Caenorhabditis elegans CELE_E04F6.4 (PLD phosphodiesterase domain-containing protein) [Q19056]

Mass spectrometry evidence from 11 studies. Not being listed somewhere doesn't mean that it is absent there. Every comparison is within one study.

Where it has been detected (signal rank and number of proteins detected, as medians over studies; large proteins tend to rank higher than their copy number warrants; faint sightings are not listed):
- whole animal | no. 2100 of 5500 (2 studies, 1000 to 3200)
- whole organism | no. 2300 of 4500 (3 studies, 880 to 2700)
- young adult | no. 2500 of 4900 (1 study)
- larva | no. 2300 of 3300 (1 study)
- whole body | no. 2800 of 4900 (2 studies, 2500 to 3100)

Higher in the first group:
- day 15 vs day 1 of adulthood, wild type [whole adult C. elegans worms]: 3.1x (n=4)
- tif-1A RNAi vs control RNAi at adult day 12 [whole adult Caenorhabditis elegans worms fed E. coli HT115]: 1.5x (n=5)
- adult day 12 vs adult day 2, both control RNAi [whole adult Caenorhabditis elegans worms fed E. coli HT115]: 3x (n=5)

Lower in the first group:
- added Sip1 vs no added chaperone [insoluble fraction of lysate from non-synchronized hsp-17 deletion Caenorhabditis elegans heated at 37 °C]: 2.6x (n=4)
- day 5 vs day 1 of adulthood, wild type [whole adult C. elegans worms]: 3x (n=4)
- daf-2(e1370) vs wild type, both at day 15 of adulthood [whole adult C. elegans worms]: 2.3x (n=4)

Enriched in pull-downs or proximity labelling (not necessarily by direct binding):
- SUTU-7::TurboID pull-down vs SEC-61.B TurboID control [streptavidin pull-downs of biotinylated proteins from whole L4/young adult Caenorhabditis elegans MP3 strain]: quantified only in SUTU-7 bait (n=3)